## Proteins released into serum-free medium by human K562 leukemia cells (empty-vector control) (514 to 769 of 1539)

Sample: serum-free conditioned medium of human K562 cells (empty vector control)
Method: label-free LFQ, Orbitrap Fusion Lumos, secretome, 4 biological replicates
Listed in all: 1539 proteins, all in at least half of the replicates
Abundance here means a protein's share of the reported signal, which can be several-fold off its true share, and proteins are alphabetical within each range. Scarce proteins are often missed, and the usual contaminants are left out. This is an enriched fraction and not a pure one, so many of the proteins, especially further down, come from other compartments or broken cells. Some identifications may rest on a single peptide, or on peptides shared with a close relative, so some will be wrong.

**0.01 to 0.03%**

| Gene name | Protein | Known location |
| --- | --- | --- |
| ABHD14B | Putative protein-lysine deacylase ABHD14B | cytoplasm and nucleus |
| ACAA2 | 3-ketoacyl-CoA thiolase, mitochondrial | mitochondrion |
| ACIN1 | Apoptotic chromatin condensation inducer in the nucleus | nucleus and nucleoplasm |
| ACO1 | Cytoplasmic aconitate hydratase | cytoplasm and cytosol |
| ACP1 | Low molecular weight phosphotyrosine protein phosphatase | cytoplasm |
| ACP5 | Tartrate-resistant acid phosphatase type 5 | lysosome |
| ACTR2 | Actin-related protein 2 | cytoplasm and cytoskeleton |
| AGA | N(4)-(beta-N-acetylglucosaminyl)-L-asparaginase | lysosome |
| AKR1A1 | Aldo-keto reductase family 1 member A1 | cytoplasm and cytosol |
| ANXA5 | Annexin A5 |  |
| ANXA6 | Annexin A6 | cytoplasm and melanosome |
| AP1B1 | AP-1 complex subunit beta-1 | Golgi and cytoplasmic vesicle |
| API5 | Apoptosis inhibitor 5 | nucleus and cytoplasm |
| APRT | Adenine phosphoribosyltransferase | cytoplasm |
| ARPC3 | Actin-related protein 2/3 complex subunit 3 | cytoplasm and cytoskeleton |
| ARPC4 | Actin-related protein 2/3 complex subunit 4 | cytoplasm and cytoskeleton |
| ATP5F1B | ATP synthase F(1) complex subunit beta, mitochondrial | mitochondrion |
| ATP6V1B2/ATP6V1B1 | V-type proton ATPase subunit B, brain isoform | apical cell membrane and melanosome |
| B3GAT3 | Galactosylgalactosylxylosylprotein 3-beta-glucuronosyltransferase 3 | Golgi |
| BCAT1 | Branched-chain-amino-acid aminotransferase, cytosolic | cytoplasm |
| BCLAF1 | Bcl-2-associated transcription factor 1 | cytoplasm and nucleus |
| BLVRA | Biliverdin reductase A | cytoplasm and cytosol |
| BOLA2 | BolA-like protein 2 | cytoplasm and nucleus |
| BPNT1 | 3'(2'),5'-bisphosphate nucleotidase 1 |  |
| C11orf54 | Ester hydrolase C11orf54 | nucleus and cytoplasm |
| C1GALT1C1 | C1GALT1-specific chaperone 1 | membrane |
| CAB39 | Calcium-binding protein 39 | cytoplasm |
| CBX5 | Chromobox protein homolog 5 | nucleus and chromosome |
| CD59 | CD59 glycoprotein | cell membrane and secreted |
| CHORDC1 | Cysteine and histidine-rich domain-containing protein 1 |  |
| CHST11/CHST13 | Carbohydrate sulfotransferase 11 | Golgi |
| CLIC4 | Chloride intracellular channel protein 4 | cytoplasm and cytoskeleton |
| CLNS1A | Methylosome subunit pICln | cytoplasm and cytosol |
| CLSTN3 | Calsyntenin-3 | postsynaptic cell membrane and endoplasmic reticulum |
| CNBP | CCHC-type zinc finger nucleic acid binding protein | nucleus and cytoplasm |
| COPA | Coatomer subunit alpha | cytoplasm and Golgi |
| COPS3 | COP9 signalosome complex subunit 3 | cytoplasm and nucleus |
| COPS4 | COP9 signalosome complex subunit 4 | cytoplasm and nucleus |
| COPS6 | COP9 signalosome complex subunit 6 | nucleus and cytoplasm |
| COPS7B | COP9 signalosome complex subunit 7b | cytoplasm and nucleus |
| CPOX | Oxygen-dependent coproporphyrinogen-III oxidase, mitochondrial | mitochondrion |
| CREG1 | Protein CREG1 | secreted |
| CSTB | Cystatin-B | cytoplasm and nucleus |
| CTBS | Di-N-acetylchitobiase | lysosome |
| CTSS | Cathepsin S | lysosome and secreted |
| CUL1 | Cullin-1 |  |
| CUL4B | Cullin-4B | cytoplasm and nucleus |
| DCTPP1 | dCTP pyrophosphatase 1 | mitochondrion and nucleus |
| DHX15 | ATP-dependent RNA helicase DHX15 | nucleus and nucleolus |
| DNPEP | Aspartyl aminopeptidase | cytoplasm |
| DSP | Desmoplakin | cell junction and desmosome |
| ECI1 | Enoyl-CoA delta isomerase 1, mitochondrial | mitochondrion |
| EEF1E1 | Eukaryotic translation elongation factor 1 epsilon-1 | cytoplasm and cytosol |
| EFHD2 | EF-hand domain-containing protein D2 | membrane raft |
| EIF1AX/EIF1AY | Eukaryotic translation initiation factor 1A, X-chromosomal | cytoplasm |
| EIF2B1 | Translation initiation factor eIF2B subunit alpha | cytoplasm and cytosol |
| EIF2S2 | Eukaryotic translation initiation factor 2 subunit 2 | cytoplasm and cytosol |
| EIF3A | Eukaryotic translation initiation factor 3 subunit A | cytoplasm |
| EIF3B | Eukaryotic translation initiation factor 3 subunit B | cytoplasm and stress granule |
| EIF3G | Eukaryotic translation initiation factor 3 subunit G | cytoplasm and nucleus |
| EIF3I | Eukaryotic translation initiation factor 3 subunit I | cytoplasm |
| EIF4E | Eukaryotic translation initiation factor 4E | cytoplasm and p-body |
| EIF4G1 | Eukaryotic translation initiation factor 4 gamma 1 | cytoplasm and nucleus |
| ELAVL1 | ELAV-like protein 1 | cytoplasm and nucleus |
| ELOC | Elongin-C | nucleus |
| ESD | S-formylglutathione hydrolase | cytoplasm and cytoplasmic vesicle |
| ETF1 | Eukaryotic peptide chain release factor subunit 1 | cytoplasm |
| EWSR1 | RNA-binding protein EWS | nucleus and cytoplasm |
| EXOSC4 | Exosome complex component RRP41 | cytoplasm and nucleus |
| FAM3C | Protein FAM3C | secreted and cytoplasmic vesicle |
| FARSB | Phenylalanine--tRNA ligase beta subunit | cytoplasm |
| FKBP2 | Peptidyl-prolyl cis-trans isomerase FKBP2 | endoplasmic reticulum |
| FLNA | Filamin-A | cytoplasm and cell cortex |
| FUCA1 | Tissue alpha-L-fucosidase | lysosome |
| G3BP1 | Ras GTPase-activating protein-binding protein 1 | cytoplasm and cytosol |
| GALC | Galactocerebrosidase | lysosome |
| GART | Trifunctional purine biosynthetic protein adenosine-3 |  |
| GAS6 | Growth arrest-specific protein 6 | secreted |
| GCSH | Glycine cleavage system H protein, mitochondrial | mitochondrion |
| GDF15 | Growth/differentiation factor 15 | secreted |
| GDI1 | Rab GDP dissociation inhibitor alpha | cytoplasm and Golgi |
| GFPT1/GFPT2 | Glutamine--fructose-6-phosphate aminotransferase [isomerizing] 1 |  |
| GLB1 | Beta-galactosidase | lysosome and cytoplasm |
| GLRX3 | Glutaredoxin-3 | cytoplasm and cytosol |
| GUSB | Beta-glucuronidase | lysosome |
| HEBP2 | Heme-binding protein 2 | cytoplasm and mitochondrion |
| HIBCH | 3-hydroxyisobutyryl-CoA hydrolase, mitochondrial | mitochondrion |
| HMGN4 | High mobility group nucleosome-binding domain-containing protein 4 | nucleus |
| HNRNPL | Heterogeneous nuclear ribonucleoprotein L | nucleus and nucleoplasm |
| HNRNPR | Heterogeneous nuclear ribonucleoprotein R | nucleus and microsome |
| HSP90AB4P | Putative heat shock protein HSP 90-beta 4 | cytoplasm |
| HSPA13 | Heat shock 70 kDa protein 13 | microsome and endoplasmic reticulum |
| HSPH1 | Heat shock protein 105 kDa | cytoplasm |
| IARS1 | Isoleucine--tRNA ligase, cytoplasmic | cytoplasm and cytosol |
| ICAM1 | Intercellular adhesion molecule 1 | membrane |
| IGFBP4 | Insulin-like growth factor-binding protein 4 | secreted |
| IMPA1 | Inositol monophosphatase 1 | cytoplasm |
| IPO5 | Importin-5 | cytoplasm and nucleus |
| ISYNA1 | Inositol-3-phosphate synthase 1 | cytoplasm |
| KIF5B/KIF5C | Kinesin-1 heavy chain | cytoplasm and cytoskeleton |
| LGALS1 | Galectin-1 | secreted and extracellular space |
| LONP1 | Lon protease homolog, mitochondrial | mitochondrion |
| LSM2 | U6 snRNA-associated Sm-like protein LSm2 | nucleus |
| LSM3 | U6 snRNA-associated Sm-like protein LSm3 | nucleus |
| LSR | Lipolysis-stimulated lipoprotein receptor | cell membrane and cell junction |
| MACF1 | Microtubule-actin cross-linking factor 1, isoforms 1/2/3/4/5 | cytoplasm and cytoskeleton |
| MANF | Mesencephalic astrocyte-derived neurotrophic factor | secreted and endoplasmic reticulum |
| MAP4 | Microtubule-associated protein 4 | cytoplasm and cytoskeleton |
| MAPK1/MAPK3/MAPK4 | Mitogen-activated protein kinase 1 | cytoplasm and cytoskeleton |
| MARCKSL1 | MARCKS-related protein | cytoplasm and cytoskeleton |
| MARS1 | Methionine--tRNA ligase, cytoplasmic | cytoplasm and cytosol |
| MAT2B | Methionine adenosyltransferase 2 subunit beta |  |
| MATR3 | Matrin-3 | nucleus |
| MCM2 | DNA replication licensing factor MCM2 | nucleus and chromosome |
| MCTS1/MCTS2 | Malignant T-cell-amplified sequence 1 | cytoplasm |
| MFGE8 | Lactadherin | membrane and secreted |
| MOB1B/MOB1A | MOB kinase activator 1B | cytoplasm and nucleus |
| MYH10 | Myosin-10 | cell projection and lamellipodium |
| MYH9/ACIN1 | Myosin-9 | cytoplasm and cytoskeleton |
| MYL12A/MYL12B/MYL9 | Myosin regulatory light chain 12A |  |
| MYL6 | Myosin light polypeptide 6 |  |
| NAXE | NAD(P)H-hydrate epimerase | mitochondrion and secreted |
| NENF | Neudesin | secreted and extracellular space |
| NEU1 | Sialidase-1 | lysosome and cell membrane |
| NIF3L1 | NIF3-like protein 1 | cytoplasm and nucleus |
| NMT1/NMT2 | Glycylpeptide N-tetradecanoyltransferase 1 | cytoplasm and cytosol |
| NOP58 | Nucleolar protein 58 | nucleus and nucleolus |
| NSFL1C | NSFL1 cofactor p47 | nucleus and Golgi |
| P3H1 | Prolyl 3-hydroxylase 1 | endoplasmic reticulum and secreted |
| PABPC1 | Polyadenylate-binding protein 1 | cytoplasm and stress granule |
| PAFAH1B1 | Platelet-activating factor acetylhydrolase IB subunit beta | cytoplasm and cytoskeleton |
| PCNP | PEST proteolytic signal-containing nuclear protein | nucleus |
| PDAP1 | 28 kDa heat- and acid-stable phosphoprotein |  |
| PDCD6IP | Programmed cell death 6-interacting protein | cytoplasm and cytosol |
| PEPD | Xaa-Pro dipeptidase |  |
| PFAS | Phosphoribosylformylglycinamidine synthase | cytoplasm |
| PGLS | 6-phosphogluconolactonase | cytoplasm |
| PGM3 | Phosphoacetylglucosamine mutase |  |
| PGP | Glycerol-3-phosphate phosphatase |  |
| PHGDH | D-3-phosphoglycerate dehydrogenase |  |
| PHPT1 | 14 kDa phosphohistidine phosphatase | cytoplasm |
| POLR1G | DNA-directed RNA polymerase I subunit RPA34 | nucleus and nucleolus |
| PPIC | Peptidyl-prolyl cis-trans isomerase C | cytoplasm |
| PPIF | Peptidyl-prolyl cis-trans isomerase F, mitochondrial | mitochondrion |
| PPIH | Peptidyl-prolyl cis-trans isomerase H | nucleus and cytoplasm |
| PPIL1 | Peptidyl-prolyl cis-trans isomerase-like 1 | nucleus |
| PPIL3 | Peptidyl-prolyl cis-trans isomerase-like 3 |  |
| PPM1G | Protein phosphatase 1G | cytoplasm and membrane |
| PPP1CA | Serine/threonine-protein phosphatase PP1-alpha catalytic subunit | cytoplasm and nucleus |
| PPP1R14B | Protein phosphatase 1 regulatory subunit 14B | cytoplasm |
| PPP3CA/PPP3CB/PPP3CC | Protein phosphatase 3 catalytic subunit alpha | cytoplasm and cell membrane |
| PRDX4 | Peroxiredoxin-4 | cytoplasm and endoplasmic reticulum |
| PRMT1/PRMT8 | Protein arginine N-methyltransferase 1 | nucleus and nucleoplasm |
| PRMT5 | Protein arginine N-methyltransferase 5 | cytoplasm and nucleus |
| PRPS1/PRPS1L1 | Ribose-phosphate pyrophosphokinase 1 |  |
| PSMC1 | 26S proteasome regulatory subunit 4 | cytoplasm and nucleus |
| PSMC2 | 26S proteasome regulatory subunit 7 | cytoplasm |
| PSMC3 | 26S proteasome regulatory subunit 6A | cytoplasm and nucleus |
| PSMC5/AFG2A | 26S proteasome regulatory subunit 8 | cytoplasm and nucleus |
| PSMD1 | 26S proteasome non-ATPase regulatory subunit 1 |  |
| PSMD13 | 26S proteasome non-ATPase regulatory subunit 13 |  |
| PSMD14 | 26S proteasome non-ATPase regulatory subunit 14 |  |
| PSMD3 | 26S proteasome non-ATPase regulatory subunit 3 |  |
| PSMD4/PIPSL | 26S proteasome non-ATPase regulatory subunit 4 |  |
| PSMD5 | 26S proteasome non-ATPase regulatory subunit 5 |  |
| PSMD6 | 26S proteasome non-ATPase regulatory subunit 6 |  |
| PSMD7 | 26S proteasome non-ATPase regulatory subunit 7 |  |
| PSME1 | Proteasome activator complex subunit 1 |  |
| PSME2 | Proteasome activator complex subunit 2 |  |
| PSMG1 | Proteasome assembly chaperone 1 | cytoplasm and endoplasmic reticulum |
| PTGES3 | Prostaglandin E synthase 3 | cytoplasm |
| PTPA | Serine/threonine-protein phosphatase 2A activator | cytoplasm and nucleus |
| PVR | Poliovirus receptor | cell membrane and secreted |
| PYCARD | Apoptosis-associated speck-like protein containing a CARD | cytoplasm and inflammasome |
| QDPR | Dihydropteridine reductase |  |
| RAB1A/RAB1C | Ras-related protein Rab-1A | Golgi and endoplasmic reticulum |
| RAB7A | Ras-related protein Rab-7a | cytoplasmic vesicle and phagosome membrane |
| RAC1/RAC3/RAC2 | Ras-related C3 botulinum toxin substrate 1 | cell membrane and melanosome |
| RAP1B | Ras-related protein Rap-1b | cell membrane and cytoplasm |
| RARS1 | Arginine--tRNA ligase, cytoplasmic | cytoplasm and cytosol |
| RBBP7 | Histone-binding protein RBBP7 | nucleus |
| RCSD1 | CapZ-interacting protein |  |
| RDX | Radixin | cell membrane and cytoplasm |
| REXO2 | Oligoribonuclease, mitochondrial | mitochondrion and cytoplasm |
| RIDA | 2-iminobutanoate/2-iminopropanoate deaminase | cytoplasm and nucleus |
| RNH1 | Ribonuclease inhibitor | cytoplasm and nucleus |
| RPL23A | Large ribosomal subunit protein uL23 | cytoplasm and nucleus |
| RPL27 | Large ribosomal subunit protein eL27 | cytoplasm and cytosol |
| RPL30 | Large ribosomal subunit protein eL30 | cytoplasm |
| RPL5 | Large ribosomal subunit protein uL18 | cytoplasm and nucleus |
| RPL7 | Large ribosomal subunit protein uL30 | cytoplasm |
| RPL8 | Large ribosomal subunit protein uL2 | cytoplasm |
| RPLP1 | Large ribosomal subunit protein P1 |  |
| RPRD1B | Regulation of nuclear pre-mRNA domain-containing protein 1B | nucleus |
| RPS16 | Small ribosomal subunit protein uS9 | cytoplasm and nucleus |
| RPS20 | Small ribosomal subunit protein uS10 | cytoplasm |
| RPS21 | Small ribosomal subunit protein eS21 | cytoplasm and cytosol |
| RPS28 | Small ribosomal subunit protein eS28 | cytoplasm and cytosol |
| RPS3 | Small ribosomal subunit protein uS3 | cytoplasm and nucleus |
| RPS3A | Small ribosomal subunit protein eS1 | cytoplasm and nucleus |
| RPS8 | Small ribosomal subunit protein eS8 | cytoplasm and membrane |
| RRP9 | U3 small nucleolar RNA-interacting protein 2 | nucleus and nucleolus |
| RTN4 | Reticulon-4 | endoplasmic reticulum and cell membrane |
| RUVBL2 | RuvB-like 2 | nucleus and nucleoplasm |
| SAE1 | SUMO-activating enzyme subunit 1 | nucleus |
| SAMSN1/SASH1 | SAM domain-containing protein SAMSN-1 | nucleus and cytoplasm |
| SBDS | Ribosome maturation protein SBDS | cytoplasm and nucleus |
| SEPTIN2 | Septin-2 | cytoplasm and cytoskeleton |
| SERPINI1 | Neuroserpin | secreted and cytoplasmic vesicle |
| SF3A1 | Splicing factor 3A subunit 1 | nucleus |
| SF3A3 | Splicing factor 3A subunit 3 | nucleus |
| SF3B1 | Splicing factor 3B subunit 1 | nucleus |
| SF3B2 | Splicing factor 3B subunit 2 | nucleus |
| SF3B3 | Splicing factor 3B subunit 3 | nucleus |
| SHMT2 | Serine hydroxymethyltransferase, mitochondrial | mitochondrion and cytoplasm |
| SIAE | Sialate O-acetylesterase | lysosome and cytoplasm |
| SKP1 | S-phase kinase-associated protein 1 |  |
| SLC38A10 | Solute carrier family 38 member 10 | membrane |
| SMS | Spermine synthase |  |
| SND1 | Staphylococcal nuclease domain-containing protein 1 | cytoplasm and nucleus |
| SNRPA1 | U2 small nuclear ribonucleoprotein A' | nucleus |
| SNRPD3 | Small nuclear ribonucleoprotein Sm D3 | cytoplasm and cytosol |
| SNRPN/SNRPB | Small nuclear ribonucleoprotein-associated protein N | nucleus |
| SNU13 | NHP2-like protein 1 | nucleus and nucleolus |
| SOD2 | Superoxide dismutase [Mn], mitochondrial | mitochondrion |
| SORT1 | Sortilin | Golgi and endosome membrane |
| SPTAN1 | Spectrin alpha chain, non-erythrocytic 1 | cytoplasm and cytoskeleton |
| SPTBN1/SPTBN2 | Spectrin beta chain, non-erythrocytic 1 | cytoplasm and cytoskeleton |
| SRM | Spermidine synthase |  |
| SRP9 | Signal recognition particle 9 kDa protein | cytoplasm |
| SRRM1 | Serine/arginine repetitive matrix protein 1 | nucleus |
| SRSF3 | Serine/arginine-rich splicing factor 3 | nucleus and cytoplasm |
| SRSF6 | Serine/arginine-rich splicing factor 6 | nucleus |
| ST6GALNAC1 | Alpha-N-acetylgalactosaminide alpha-2,6-sialyltransferase 1 | Golgi |
| TCEA1 | Transcription elongation factor A protein 1 | nucleus |
| TFRC/TFR2 | Transferrin receptor protein 1 | cell membrane and melanosome |
| TLN1/TLN2 | Talin-1 | cell projection and ruffle membrane |
| TNPO1/TNPO2 | Transportin-1 | cytoplasm and nucleus |
| TOP1 | DNA topoisomerase 1 | nucleus and nucleolus |
| TPM4 | Tropomyosin 4 |  |
| TPP1 | Tripeptidyl-peptidase 1 | lysosome and melanosome |
| TPP2 | Tripeptidyl-peptidase 2 | cytoplasm and nucleus |
| TRAP1 | Heat shock protein 75 kDa, mitochondrial | mitochondrion |
| TSNAX | Translin-associated protein X | cytoplasm and perinuclear region |
| TXNDC5 | Thioredoxin domain-containing protein 5 | endoplasmic reticulum |
| TXNRD1 | Thioredoxin reductase 1, cytoplasmic | cytoplasm and nucleus |
| TXNRD2 | Thioredoxin reductase 2, mitochondrial | mitochondrion |
| UBE2M | NEDD8-conjugating enzyme Ubc12 |  |
| USO1 | General vesicular transport factor p115 | cytoplasm and cytosol |
| USP14 | Ubiquitin carboxyl-terminal hydrolase 14 | cytoplasm and cell membrane |
| USP15 | Ubiquitin carboxyl-terminal hydrolase 15 | cytoplasm and nucleus |
| VASN | Vasorin | membrane and secreted |
| VAT1 | Synaptic vesicle membrane protein VAT-1 homolog | cytoplasm and mitochondrion |
| VGF | Neurosecretory protein VGF | secreted and cytoplasmic vesicle |
| VPS26A | Vacuolar protein sorting-associated protein 26A | cytoplasm and endosome membrane |
| YBX1/YBX2 | Y-box-binding protein 1 | cytoplasm and nucleus |